Hordeum vulgare Uncharacterized protein (A0A287U0C3)

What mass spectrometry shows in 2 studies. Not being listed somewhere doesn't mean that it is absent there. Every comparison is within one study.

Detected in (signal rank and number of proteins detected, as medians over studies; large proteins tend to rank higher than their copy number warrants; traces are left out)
- shoot [no. 590 of 1800 (1 study)]
- root [no. 780 of 1900 (1 study)]
- root tip [no. 2600 of 3900 (1 study)]

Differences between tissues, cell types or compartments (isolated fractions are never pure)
- Hordeum vulgare | shoot vs root, untreated | 1.7x higher (n=3)